Title: Rattus norvegicus Trim2 Tripartite motif-containing protein 2 [D3ZQG6]

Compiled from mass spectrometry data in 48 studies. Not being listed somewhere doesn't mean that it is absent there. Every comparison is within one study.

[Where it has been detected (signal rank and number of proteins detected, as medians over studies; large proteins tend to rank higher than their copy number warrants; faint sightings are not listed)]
- nucleus accumbens	no. 610 of 5900 (2 studies, 460 to 770)
- medial amygdala	no. 570 of 4500 (1 study)
- cerebellum molecular layer	no. 680 of 5100 (1 study)
- cortical neurons	no. 550 of 3300 (2 studies)
- lateral septum	no. 590 of 3800 (1 study)
- frontal cortex	no. 750 of 5800 (2 studies, 610 to 890)
- hippocampus	no. 670 of 4200 (10 studies, middle half 580 to 780)
- visual cortex	no. 460 of 1900 (1 study)
- cerebellar white matter	no. 760 of 4900 (1 study)
- neocortex	no. 680 of 3300 (1 study)
- medial prefrontal cortex	no. 900 of 4500 (1 study)
- spinal cord	no. 1000 of 5500 (4 studies, 360 to 1100)
- spinal dorsal horn	no. 590 of 1700 (1 study)
- cerebral cortex	no. 930 of 3900 (1 study)
- trigeminal ganglion	no. 1100 of 4800 (1 study)
- neurointermediate lobe of pituitary	no. 1400 of 7400 (2 studies, 1200 to 1700)
- brain	no. 960 of 3200 (9 studies, middle half 690 to 1000)
- cultured neuronal cells	no. 2100 of 6300 (1 study)
- PC12 cells	no. 1600 of 2900 (2 studies, 700 to 2400)
- oligodendrocyte precursor cells	no. 1900 of 3400 (1 study)
- submandibular gland	no. 2700 of 4700 (1 study)
- INS-1E cells	no. 4200 of 10000 (1 study)
- heart primordium	no. 3700 of 7200 (1 study)
- Sertoli cells	no. 3000 of 4400 (1 study)

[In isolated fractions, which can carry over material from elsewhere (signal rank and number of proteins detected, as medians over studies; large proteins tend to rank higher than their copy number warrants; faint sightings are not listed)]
- cultured neurons, membranes	no. 260 of 2300 (1 study)
- frontal cortex, synaptosomes	no. 750 of 6700 (1 study)
- hippocampus, synaptoneurosomes	no. 580 of 3800 (1 study)

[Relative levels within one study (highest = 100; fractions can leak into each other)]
- fractions of INS-1E cells: cytoplasm 100, nucleus 76, whole 55, membranes 45

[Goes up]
- rat PC12 cells (total cell lysate) | ATG5 knockout vs wild type | 1.5× (n=3)

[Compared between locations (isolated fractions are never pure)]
- Rattus norvegicus | brain vs liver | quantified only in brain (n=3)
- Rattus norvegicus | liver vs brain | 15× lower (n=8, technical repeats)

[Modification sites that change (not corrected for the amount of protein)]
- S424 phosphorylation (D3ZQG6): differentiated rat L6 myotubes | hyperosmotic stress vs untreated | 1.8× lower (n=3)
- S456 and/or S459 phosphorylation (D3ZQG6): differentiated rat L6 myotubes | hyperosmotic stress vs untreated | 1.9× lower (n=3)